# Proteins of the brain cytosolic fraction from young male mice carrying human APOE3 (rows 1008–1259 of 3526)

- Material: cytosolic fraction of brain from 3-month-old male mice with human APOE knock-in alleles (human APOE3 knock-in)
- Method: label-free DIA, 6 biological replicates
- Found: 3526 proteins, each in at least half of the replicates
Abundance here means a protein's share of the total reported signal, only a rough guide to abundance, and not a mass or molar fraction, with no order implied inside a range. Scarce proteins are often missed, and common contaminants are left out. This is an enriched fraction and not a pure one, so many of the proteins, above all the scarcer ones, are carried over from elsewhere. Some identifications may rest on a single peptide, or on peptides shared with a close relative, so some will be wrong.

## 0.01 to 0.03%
Abr (Active breakpoint cluster region-related protein): known location: cell projection and dendritic spine; Acadm (Medium-chain specific acyl-CoA dehydrogenase, mitochondrial): known location: mitochondrion; Acads (Short-chain specific acyl-CoA dehydrogenase, mitochondrial): known location: mitochondrion; Acsl6 (Long-chain-fatty-acid--CoA ligase 6): known location: mitochondrion and peroxisome; Actn1 (Alpha-actinin-1): known location: cytoplasm and cytoskeleton; Actr10 (Actin-related protein 10): known location: cytoplasm and cytoskeleton; Acy1 (Aminoacylase-1): known location: cytoplasm; Akr1b7 (Aldo-keto reductase family 1 member B7): known location: cytoplasm; Ank1 (Ankyrin-1): known location: cytoplasm and cytoskeleton; Ankfy1 (Rabankyrin-5): known location: cytoplasm and endosome membrane; Anp32e (Acidic leucine-rich nuclear phosphoprotein 32 family member E): known location: cytoplasm and nucleus; Ap1s1 (AP-1 complex subunit sigma-1A): known location: Golgi and cytoplasmic vesicle membrane; Ap1s2 (AP-1 complex subunit sigma-2): known location: Golgi and cytoplasmic vesicle membrane; Ap3m2 (AP-3 complex subunit mu-2): known location: Golgi and cytoplasmic vesicle membrane.
Apeh (Acylamino-acid-releasing enzyme): known location: cytoplasm; Apoe (Apolipoprotein E): known location: secreted and extracellular space; Arl8a (ADP-ribosylation factor-like protein 8A): known location: late endosome membrane and lysosome; Asl (Argininosuccinate lyase); Atl1 (Atlastin-1): known location: endoplasmic reticulum and Golgi; Atp12a (Potassium-transporting ATPase alpha chain 2): known location: apical cell membrane; Atp2b4 (Plasma membrane calcium-transporting ATPase 4): known location: membrane and cell projection; Atpaf1 (ATP synthase mitochondrial F1 complex assembly factor 1): known location: mitochondrion; Bles03 (UPF0696 protein C11orf68 homolog); C1qb (Complement C1q subcomponent subunit B): known location: secreted and cell surface; C1qbp (Complement component 1 Q subcomponent-binding protein, mitochondrial): known location: mitochondrion and nucleus; Camk1d (Calcium/calmodulin-dependent protein kinase type 1D): known location: cytoplasm and nucleus; Camk2d (Calcium/calmodulin-dependent protein kinase type II subunit delta): known location: cell membrane and sarcolemma; Cdipt (CDP-diacylglycerol--inositol 3-phosphatidyltransferase): known location: endoplasmic reticulum and cell membrane.
Cep170 (Centrosomal protein of 170 kDa): known location: cytoplasm and cytoskeleton; Cfl2 (Cofilin-2): known location: nucleus and cytoplasm; Clint1 (Clathrin interactor 1): known location: cytoplasm and perinuclear region; Cltb (Clathrin light chain B): known location: cytoplasmic vesicle membrane and membrane; Coasy (Bifunctional coenzyme A synthase): known location: cytoplasm and mitochondrion; Copb2 (Coatomer subunit beta'): known location: cytoplasm and cytosol; Coro7 (Coronin-7): known location: Golgi and cytoplasmic vesicle; Cryl1 (Lambda-crystallin homolog): known location: cytoplasm; Csnk2b (Casein kinase II subunit beta): known location: nucleus; Cul2 (Cullin-2): known location: nucleus; Cul4b (Cullin-4B): known location: cytoplasm and nucleus; Cyb5b (Cytochrome b5 type B): known location: mitochondrion; Cygb (Cytoglobin): known location: cytoplasm and nucleus; Dcps (m7GpppX diphosphatase): known location: cytoplasm and nucleus.
Ddah2 (Putative hydrolase DDAH2): known location: cytoplasm and mitochondrion; Ddx19a (ATP-dependent RNA helicase DDX19A): known location: cytoplasm and nucleus; Ddx3x (ATP-dependent RNA helicase DDX3X): known location: cell membrane and nucleus; Ddx5 (Probable ATP-dependent RNA helicase DDX5): known location: nucleus and nucleolus; Ddx6 (Probable ATP-dependent RNA helicase DDX6): known location: cytoplasm and p-body; Diras1 (GTP-binding protein Di-Ras1): known location: cell membrane; Dnaja2 (DnaJ homolog subfamily A member 2): known location: membrane; Dpp6 (A-type potassium channel modulatory protein DPP6): known location: cell membrane; Drg2 (Developmentally-regulated GTP-binding protein 2): known location: nucleus and cytoplasm; Dync1i2 (Cytoplasmic dynein 1 intermediate chain 2): known location: cytoplasm and cytoskeleton; Eif2s2 (Eukaryotic translation initiation factor 2 subunit 2): known location: cytoplasm and cytosol; Eif3d (Eukaryotic translation initiation factor 3 subunit D): known location: cytoplasm; Eif3f (Eukaryotic translation initiation factor 3 subunit F): known location: cytoplasm; Eif3g (Eukaryotic translation initiation factor 3 subunit G): known location: cytoplasm and nucleus.
Eif3l (Eukaryotic translation initiation factor 3 subunit L): known location: cytoplasm; Eif4g1 (Eukaryotic translation initiation factor 4 gamma 1): known location: cytoplasm and nucleus; Eml1 (Echinoderm microtubule-associated protein-like 1): known location: cytoplasm and perinuclear region; Eml2 (Echinoderm microtubule-associated protein-like 2): known location: cytoplasm and cytoskeleton; Epm2aip1 (EPM2A-interacting protein 1): known location: endoplasmic reticulum; Eps15l1 (Epidermal growth factor receptor substrate 15-like 1): known location: cell membrane and nucleus; Etf1 (Eukaryotic peptide chain release factor subunit 1): known location: cytoplasm; Fahd2a (Oxaloacetate tautomerase Fahd2a, mitochondrial): known location: mitochondrion; Farsb (Phenylalanine--tRNA ligase beta subunit): known location: cytoplasm; Fbxl16 (F-box/LRR-repeat protein 16); Fdps (Farnesyl pyrophosphate synthase): known location: cytoplasm; Fhl1 (Four and a half LIM domains protein 1): known location: cytoplasm and nucleus; Fubp1 (Far upstream element-binding protein 1): known location: nucleus; G3bp2 (Ras GTPase-activating protein-binding protein 2): known location: cytoplasm and stress granule.
Gart (Trifunctional purine biosynthetic protein adenosine-3); Gatd1 (Glutamine amidotransferase-like class 1 domain-containing protein 1): known location: secreted and early endosome; Gfus (GDP-L-fucose synthase); Ggct (Gamma-glutamylcyclotransferase); Gmppb (Mannose-1-phosphate guanylyltransferase catalytic subunit beta): known location: cytoplasm; Gsk3b (Glycogen synthase kinase-3 beta): known location: cytoplasm and nucleus; Gsn (Gelsolin): known location: cytoplasm and cytoskeleton; Gstm7 (Glutathione S-transferase Mu 7): known location: cytoplasm; Gucy1b1 (Guanylate cyclase soluble subunit beta-1): known location: cytoplasm; Gyg1 (Glycogenin-1): known location: cytoplasm and nucleus; H1-4 (Histone H1.4): known location: nucleus and chromosome; Hibch (3-hydroxyisobutyryl-CoA hydrolase, mitochondrial): known location: mitochondrion; Hnmt (Histamine N-methyltransferase): known location: cytoplasm; Hnrnpf (Heterogeneous nuclear ribonucleoprotein F): known location: nucleus and nucleoplasm.
Hnrnph1 (Heterogeneous nuclear ribonucleoprotein H): known location: nucleus and nucleoplasm; Hnrnph2 (Heterogeneous nuclear ribonucleoprotein H2): known location: nucleus and nucleoplasm; Idi1 (Isopentenyl-diphosphate Delta-isomerase 1): known location: peroxisome; Inpp4a (Inositol polyphosphate-4-phosphatase type I A): known location: early endosome membrane and recycling endosome membrane; Ipo5 (Importin-5): known location: cytoplasm and nucleus; Irgq (Immunity-related GTPase family Q protein): known location: lysosome and cytoplasmic vesicle; Isoc1 (Isochorismatase domain-containing protein 1); Itpka (Inositol-trisphosphate 3-kinase A): known location: cytoplasm and cytoskeleton; Kif5b (Kinesin-1 heavy chain): known location: cytoplasm and cytoskeleton; Kifbp (KIF-binding protein): known location: cytoplasm and cytoskeleton; Krt8 (Keratin, type II cytoskeletal 8): known location: cytoplasm and nucleus; Lars1 (Leucine--tRNA ligase, cytoplasmic): known location: cytoplasm; Lin7a (Protein lin-7 homolog A): known location: cell membrane and basolateral cell membrane; Lrrc47 (Leucine-rich repeat-containing protein 47).
Lypla2 (Acyl-protein thioesterase 2): known location: cytoplasm; Madd (MAP kinase-activating death domain protein): known location: cell membrane and cytoplasm; Mapre1 (Microtubule-associated protein RP/EB family member 1): known location: cytoplasm and cytoskeleton; Mapre2 (Microtubule-associated protein RP/EB family member 2): known location: cytoplasm and cytoskeleton; Mark3 (MAP/microtubule affinity-regulating kinase 3): known location: cell membrane and cell projection; Mpp1 (55 kDa erythrocyte membrane protein): known location: cell membrane and cell projection; Mpst (3-mercaptopyruvate sulfurtransferase): known location: cytoplasm and mitochondrion; Msra (Mitochondrial peptide methionine sulfoxide reductase): known location: mitochondrion and cytoplasm; Mtap (S-methyl-5'-thioadenosine phosphorylase): known location: cytoplasm and nucleus; Mtcl3 (Microtubule cross-linking factor 3): known location: membrane; Mydgf (Myeloid-derived growth factor): known location: secreted and endoplasmic reticulum; Myg1 (MYG1 exonuclease): known location: nucleus and nucleoplasm; Myh14 (Myosin-14); Nagk (N-acetyl-D-glucosamine kinase).
Naxd (ATP-dependent (S)-NAD(P)H-hydrate dehydratase): known location: mitochondrion; Ncam2 (Neural cell adhesion molecule 2): known location: cell membrane; Nebl (LIM zinc-binding domain-containing Nebulette): known location: cytoplasm; Necab2 (N-terminal EF-hand calcium-binding protein 2): known location: cytoplasm and cell projection; Nfasc (Neurofascin): known location: cell membrane; Nfu1 (NFU1 iron-sulfur cluster scaffold homolog, mitochondrial): known location: mitochondrion and cytoplasm; Nova2 (RNA-binding protein Nova-2): known location: nucleus; Ntm (Neurotrimin): known location: cell membrane; Nudc (Nuclear migration protein nudC): known location: cytoplasm and cytoskeleton; Numbl (Numb-like protein): known location: cytoplasm; Osbp (Oxysterol-binding protein 1): known location: cytoplasm and cytosol; Oxsr1 (Serine/threonine-protein kinase OSR1): known location: cytoplasm; Pacs1 (Phosphofurin acidic cluster sorting protein 1): known location: Golgi; Pacsin2 (Protein kinase C and casein kinase substrate in neurons protein 2): known location: cytoplasm and cytoskeleton.
Pcnp (PEST proteolytic signal-containing nuclear protein): known location: nucleus; Pdcd5 (Programmed cell death protein 5); Pdcd6ip (Programmed cell death 6-interacting protein): known location: cytoplasm and cytosol; Pepd (Xaa-Pro dipeptidase); Pfas (Phosphoribosylformylglycinamidine synthase): known location: cytoplasm; Pin1 (Peptidyl-prolyl cis-trans isomerase NIMA-interacting 1): known location: nucleus and cytoplasm; Pip4k2c (Phosphatidylinositol 5-phosphate 4-kinase type-2 gamma): known location: endoplasmic reticulum and cytoplasm; Plcl1 (Inactive phospholipase C-like protein 1): known location: cytoplasm; Plppr4 (Phospholipid phosphatase-related protein type 4): known location: postsynaptic density membrane; Pmm1 (Phosphomannomutase 1): known location: cytoplasm; Por (NADPH--cytochrome P450 reductase): known location: endoplasmic reticulum; Ppm1h (Protein phosphatase 1H): known location: nucleus and cytoplasm; Ppp2r1b (Serine/threonine-protein phosphatase 2A 65 kDa regulatory subunit A beta isoform); Prkar2a (cAMP-dependent protein kinase type II-alpha regulatory subunit): known location: cytoplasm and cell membrane.
Prkce (Protein kinase C epsilon type): known location: cytoplasm and cytoskeleton; Prxl2a (Peroxiredoxin-like 2A): known location: cytoplasm and secreted; Prxl2b (Prostamide/prostaglandin F synthase): known location: cytoplasm and cytosol; Psmb3 (Proteasome subunit beta type-3): known location: cytoplasm and nucleus; Psmd7 (26S proteasome non-ATPase regulatory subunit 7); Psmd8 (26S proteasome non-ATPase regulatory subunit 8); Psme1 (Proteasome activator complex subunit 1); Ptges3 (Prostaglandin E synthase 3): known location: cytoplasm; Ptk2b (Protein-tyrosine kinase 2-beta): known location: cytoplasm and perinuclear region; Ptpn5 (Tyrosine-protein phosphatase non-receptor type 5): known location: endoplasmic reticulum and cytoplasm; Pts (6-pyruvoyl tetrahydrobiopterin synthase); Puf60 (Poly(U)-binding-splicing factor PUF60): known location: nucleus; Rab18 (Ras-related protein Rab-18): known location: endoplasmic reticulum and Golgi; Rab3d (Ras-related protein Rab-3D): known location: cell membrane.
Rab4b (Ras-related protein Rab-4B): known location: cell membrane and early endosome membrane; Rabl6 (Rab-like protein 6): known location: nucleus and cytoplasm; Ranbp3 (Ran-binding protein 3): known location: cytoplasm and nucleus; Rap1gap2 (Rap1 GTPase-activating protein 2): known location: cytoplasm; Rph3a (Rabphilin-3A): known location: cytoplasmic vesicle and secretory vesicle; Rpl10 (Large ribosomal subunit protein uL16): known location: cytoplasm; Rpl19 (Large ribosomal subunit protein eL19): known location: cytoplasm; Rps21 (Small ribosomal subunit protein eS21): known location: cytoplasm and cytosol; Rps27 (Small ribosomal subunit protein eS27): known location: cytoplasm and nucleus; S100a1 (Protein S100-A1): known location: cytoplasm and sarcoplasmic reticulum; Sec23a (Protein transport protein Sec23A): known location: cytoplasmic vesicle and copii-coated vesicle membrane; Septin2 (Septin-2): known location: cytoplasm and cytoskeleton; Sf1 (Splicing factor 1): known location: nucleus; Sgtb (Small glutamine-rich tetratricopeptide repeat-containing protein beta).
Sh3bgrl (Adapter Sh3bgrl): known location: cytoplasm and cytosol; Sh3bgrl2 (SH3 domain-binding glutamic acid-rich-like protein 2): known location: nucleus; Sirt5 (NAD-dependent protein deacylase sirtuin-5, mitochondrial): known location: mitochondrion and cytoplasm; Slc25a5 (ADP/ATP translocase 2): known location: mitochondrion and membrane; Smap2 (Stromal membrane-associated protein 2): known location: cytoplasm; Smarcc2 (SWI/SNF complex subunit SMARCC2): known location: nucleus; Sms (Spermine synthase); Sncg (Gamma-synuclein): known location: cytoplasm and perinuclear region; Snrpd3 (Small nuclear ribonucleoprotein Sm D3): known location: cytoplasm and cytosol; Sord (Sorbitol dehydrogenase): known location: mitochondrion and cell projection; Srsf2 (Serine/arginine-rich splicing factor 2): known location: nucleus and nucleoplasm; Srsf5 (Serine/arginine-rich splicing factor 5): known location: nucleus; Tcea1 (Transcription elongation factor A protein 1): known location: nucleus; Tecpr1 (Tectonin beta-propeller repeat-containing protein 1): known location: cytoplasmic vesicle and autophagosome membrane.
Thumpd1 (THUMP domain-containing protein 1); Tigar (Fructose-2,6-bisphosphatase TIGAR): known location: cytoplasm and nucleus; Tmod2 (Tropomodulin-2): known location: cytoplasm and cytoskeleton; Tnpo3 (Transportin-3): known location: nucleus and cytoplasm; Tom1 (Target of Myb1 membrane trafficking protein): known location: cytoplasm and endosome membrane; Tpp1 (Tripeptidyl-peptidase 1): known location: lysosome and melanosome; Tpp2 (Tripeptidyl-peptidase 2): known location: cytoplasm and nucleus; Trim3 (Tripartite motif-containing protein 3): known location: cytoplasm and early endosome; Tsr2 (Pre-rRNA-processing protein TSR2 homolog); Uba3 (NEDD8-activating enzyme E1 catalytic subunit); Uba5 (Ubiquitin-like modifier-activating enzyme 5): known location: cytoplasm and nucleus; Ube3a (Ubiquitin-protein ligase E3A): known location: cytoplasm and nucleus; Ufd1 (Ubiquitin recognition factor in ER-associated degradation protein 1): known location: nucleus and cytoplasm; Vamp1 (Vesicle-associated membrane protein 1): known location: cytoplasmic vesicle and secretory vesicle.
Vcl (Vinculin): known location: cell membrane and cell junction; Vdac1 (Non-selective voltage-gated ion channel VDAC1): known location: mitochondrion and cell membrane; Wasf1 (Actin-binding protein WASF1): known location: cytoplasm and cytoskeleton; Wdr37 (WD repeat-containing protein 37): known location: cytoplasm and nucleus; Wdr54 (WD repeat-containing protein 54): known location: vesicle and cytoplasm; Ykt6 (Synaptobrevin homolog YKT6): known location: cytoplasm and cytosol; Zc2hc1a (Zinc finger C2HC domain-containing protein 1A).

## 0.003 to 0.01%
Aamdc (Mth938 domain-containing protein): known location: cytoplasm; Acta1 (Actin, alpha skeletal muscle): known location: cytoplasm and cytoskeleton; Add3 (Gamma-adducin): known location: cytoplasm and cytoskeleton; Ado (2-aminoethanethiol dioxygenase); Akap5 (A-kinase anchor protein 5): known location: postsynaptic recycling endosome membrane and cell projection; Api5 (Apoptosis inhibitor 5): known location: nucleus and cytoplasm; Bola1 (BolA-like protein 1): known location: mitochondrion; C2cd2l (Phospholipid transfer protein C2CD2L): known location: endoplasmic reticulum and cell membrane; Camkk2 (Calcium/calmodulin-dependent protein kinase kinase 2): known location: nucleus and cytoplasm; Capza1 (F-actin-capping protein subunit alpha-1): known location: cytoplasm and cytoskeleton; Ciapin1 (Anamorsin): known location: cytoplasm and nucleus; Cnot1 (CCR4-NOT transcription complex subunit 1): known location: cytoplasm and p-body; Comt (Catechol O-methyltransferase): known location: cytoplasm and cell membrane; Cyb5a (Cytochrome b5): known location: endoplasmic reticulum and microsome membrane; Dnaja1 (DnaJ homolog subfamily A member 1): known location: membrane and cytoplasm; Dnajc5 (DnaJ homolog subfamily C member 5): known location: cytoplasm and cytosol; Drap1 (Dr1-associated corepressor): known location: nucleus; Ehd1 (EH domain-containing protein 1): known location: recycling endosome membrane and early endosome membrane; Eif6 (Eukaryotic translation initiation factor 6): known location: cytoplasm and nucleus; Elavl1 (ELAV-like protein 1): known location: cytoplasm and nucleus; Elavl4 (ELAV-like protein 4): known location: cytoplasm and perikaryon; Fgf1 (Fibroblast growth factor 1): known location: secreted and cytoplasm; Gdap1l1 (Ganglioside-induced differentiation-associated protein 1-like 1); Gnpda2 (Glucosamine-6-phosphate deaminase 2): known location: cytoplasm; Hacd3 (Very-long-chain (3R)-3-hydroxyacyl-CoA dehydratase 3): known location: endoplasmic reticulum; Hapln2 (Hyaluronan and proteoglycan link protein 2): known location: secreted and extracellular space; Hip1r (Huntingtin-interacting protein 1-related protein): known location: cytoplasm and perinuclear region; Hspa1l (Heat shock 70 kDa protein 1-like); Mmut (Methylmalonyl-CoA mutase, mitochondrial): known location: mitochondrion and cytoplasm.
Nme3 (Nucleoside diphosphate kinase 3): known location: mitochondrion and cytoplasm; Nqo1 (NAD(P)H dehydrogenase [quinone] 1): known location: cytoplasm and cytosol; Nudt5 (ADP-sugar pyrophosphatase): known location: nucleus; Osbpl6 (Oxysterol-binding protein-related protein 6): known location: nucleus and cytoplasm; Pde6d (Retinal rod rhodopsin-sensitive cGMP 3',5'-cyclic phosphodiesterase subunit delta): known location: cytoplasm and cytosol; Pdia4 (Protein disulfide-isomerase A4): known location: endoplasmic reticulum and melanosome; Plcg1 (1-phosphatidylinositol 4,5-bisphosphate phosphodiesterase gamma-1): known location: cell projection and lamellipodium; Ppp2r5b (Serine/threonine-protein phosphatase 2A 56 kDa regulatory subunit beta isoform): known location: cytoplasm; Prmt5 (Protein arginine N-methyltransferase 5): known location: cytoplasm and nucleus; Rbbp9 (Serine hydrolase RBBP9); Sacm1l (Phosphatidylinositol-3-phosphatase SAC1): known location: endoplasmic reticulum and Golgi; Scamp5 (Secretory carrier-associated membrane protein 5): known location: cell membrane and Golgi; Septin9 (Septin-9): known location: cytoplasm and cytoskeleton; Slc6a17 (Sodium-dependent neutral amino acid transporter SLC6A17): known location: cytoplasmic vesicle and secretory vesicle; Syap1 (Synapse-associated protein 1): known location: cytoplasm and perinuclear region; Tbc1d24 (TBC1 domain family member 24): known location: cell membrane and cytoplasm; Uap1l1 (UDP-N-acetylhexosamine pyrophosphorylase-like protein 1); Ubxn6 (UBX domain-containing protein 6): known location: cytoplasm and cytosol; Vps29 (Vacuolar protein sorting-associated protein 29): known location: cytoplasm and membrane; Xpo7 (Exportin-7): known location: cytoplasm and nucleus.